Title: infC (Translation initiation factor IF-3), Bacteroides thetaiotaomicron

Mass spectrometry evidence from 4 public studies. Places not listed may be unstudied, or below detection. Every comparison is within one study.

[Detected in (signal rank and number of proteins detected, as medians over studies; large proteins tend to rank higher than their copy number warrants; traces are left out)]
cultured cells (Bacteroides thetaiotaomicron with Agathobacter rectalis)	no. 250 of 2000 (1 study)
cultured cells	no. 350 of 2000 (3 studies, 250 to 680)

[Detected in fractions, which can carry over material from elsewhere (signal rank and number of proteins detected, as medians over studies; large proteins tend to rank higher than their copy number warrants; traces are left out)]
cultured cells, membranes	no. 500 of 3200 (1 study)